Lipids detected by positive-mode LC-MS in the canine hemangiosarcoma cell line Den-HSA

Den-HSA is a canine hemangiosarcoma cell line, derived from a malignant tumour of vascular endothelium. Untreated cells grown in RPMI with fetal bovine serum were lipid-extracted and profiled by untargeted reversed-phase LC-MS. The profiling was done to describe lipid diversity among canine cancer lines in the context of ferroptosis, which depends on oxidation of polyunsaturated lipids.

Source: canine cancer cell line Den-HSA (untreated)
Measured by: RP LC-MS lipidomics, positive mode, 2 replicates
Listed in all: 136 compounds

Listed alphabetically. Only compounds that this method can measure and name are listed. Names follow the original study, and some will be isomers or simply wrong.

Metabolite	Seen in
CAR 18:0	2/2
CAR 18:1	1/2
CE 18:1	2/2
CE 20:1	2/2
CE 20:2	2/2
CE 20:3	2/2
CE 20:4	2/2
CE 20:5	2/2
CE 22:3	2/2
CE 22:4	2/2
CE 22:5	2/2
CE 22:6	2/2
Cer 18:0;O2/16:0	2/2
Cer 18:0;O2/24:1	2/2
Cer 18:1;O2/16:0	2/2
Cer 18:1;O2/18:0	2/2
Cer 18:1;O2/20:0	2/2
Cer 18:1;O2/22:0	2/2
Cer 18:1;O2/24:0	2/2
Cer 18:1;O2/24:1	2/2
Cer 18:1;O2/26:0	2/2
Cer 18:1;O2/26:1	2/2
Cer 18:2;O2/16:0	2/2
Cer 18:2;O2/24:0	2/2
Coenzyme Q10	2/2
DG 14:0_16:0	2/2
DG 16:0_16:0	2/2
DG 16:0_16:1	2/2
DG 16:0_17:1	2/2
DG 16:0_18:0	2/2
DG 16:0_18:1	2/2
DG 16:0_20:4	2/2
DG 16:0_22:1	2/2
DG 16:1_18:1	2/2
DG 16:1_24:0	2/2
DG 17:2_18:0	2/2
DG 18:0_18:0	2/2
DG 18:0_18:1	2/2
DG 18:0_20:2	2/2
DG 18:0_20:4	2/2
DG 18:0_22:4	2/2
DG 18:0_22:5	2/2
DG 18:1_18:1	2/2
DG 18:1_18:2	2/2
DG 18:1_19:1	2/2
DG 18:1_20:2	2/2
DG 18:1_20:4	2/2
DG 18:1_22:1	2/2
DG 18:1_22:4	2/2
DG 18:1_22:5	2/2
DG 18:1_22:6	2/2
Hex2Cer 18:1;O2/24:0	2/2
Hex3Cer 18:1;O2/24:1	2/2
HexCer 18:0;O2/16:0;O	1/2
HexCer 18:1;O2/16:0	2/2
HexCer 18:1;O2/22:0	2/2
HexCer 18:1;O2/23:0	2/2
HexCer 18:1;O2/24:0	2/2
HexCer 18:1;O2/24:0;O	2/2
HexCer 18:1;O2/26:0	2/2
HexCer 18:1;O2/26:1	2/2
SM 32:1;O2	2/2
SM 33:1;O2	2/2
SM 34:0;O2	2/2
SM 34:1;O2	2/2
SM 34:2;O2	2/2
SM 35:1;O2	2/2
SM 36:0;O2	2/2
SM 36:1;O2	2/2
SM 36:2;O2	2/2
SM 38:0;O2	2/2
SM 38:1;O2	2/2
SM 38:2;O2	2/2
SM 40:0;O2	2/2
SM 40:1;O2	2/2
SM 41:1;O2	2/2
SM 42:1;O2	2/2
SM 42:2;O2	2/2
SM 42:3;O2	2/2
SM 44:1;O2	2/2
SM 44:2;O2	2/2
ST 27:1;O	2/2
ST 27:2;O	2/2
TG 12:0_12:0_16:0	2/2
TG 12:0_14:0_16:0	2/2
TG 13:0_14:0_16:0	1/2
TG 14:0_14:0_16:0	2/2
TG 14:0_14:0_16:1	2/2
TG 14:0_15:0_16:0	2/2
TG 14:0_15:0_18:1	2/2
TG 14:0_15:0_18:4	2/2
TG 14:0_16:0_16:0	2/2
TG 14:0_16:0_16:1	2/2
TG 14:0_16:0_18:1	2/2
TG 14:0_16:1_17:1	2/2
TG 15:0_16:0_16:0	2/2
TG 15:0_16:0_18:1	2/2
TG 15:0_16:1_18:1	2/2
TG 16:0_16:0_16:0	2/2
TG 16:0_16:0_18:0	2/2
TG 16:0_16:0_18:1	2/2
TG 16:0_16:1_22:6	2/2
TG 16:0_17:0_18:0	2/2
TG 16:0_17:0_18:1	2/2
TG 16:0_17:1_18:1	2/2
TG 16:0_18:0_18:0	2/2
TG 16:0_18:0_18:1	2/2
TG 16:0_18:0_20:0	2/2
TG 16:0_18:1_18:1	2/2
TG 16:0_18:1_22:0	2/2
TG 16:0_18:1_22:1	2/2
TG 16:0_18:1_22:5	2/2
TG 16:0_18:1_24:1	2/2
TG 16:0_18:2_20:4	2/2
TG 16:1_18:1_20:3	2/2
TG 17:0_18:0_18:1	2/2
TG 17:0_18:1_18:1	2/2
TG 17:1_18:1_20:2	2/2
TG 17:1_18:1_20:3	1/2
TG 17:1_18:1_22:3 (tentative)	1/2
TG 18:0_18:0_18:1	2/2
TG 18:0_18:1_18:1	2/2
TG 18:0_18:1_19:1	2/2
TG 18:0_18:1_20:3	2/2
TG 18:1_18:1_18:1	2/2
TG 18:1_18:1_18:2	2/2
TG 18:1_18:1_19:1	2/2
TG 18:1_18:1_20:1	2/2
TG 18:1_18:1_20:3	2/2
TG 18:1_18:1_22:2	2/2
TG 18:1_18:1_22:4	2/2
TG 18:1_18:1_22:5	2/2
TG 18:1_18:1_22:6	2/2
TG 18:1_18:1_24:0	2/2
TG 18:1_18:1_24:5 (tentative)	2/2
TG 18:1_18:2_22:6	2/2

Two long-chain acylcarnitines (18:0 and 18:1), intermediates of mitochondrial fatty acid import, were detected in this line. Cholesteryl esters detected here are mostly long and polyunsaturated (20:3 to 22:6), and several triacylglycerols carry 22:5 or 22:6 chains. Phospholipids such as PC and PE were measured in negative mode and are not included.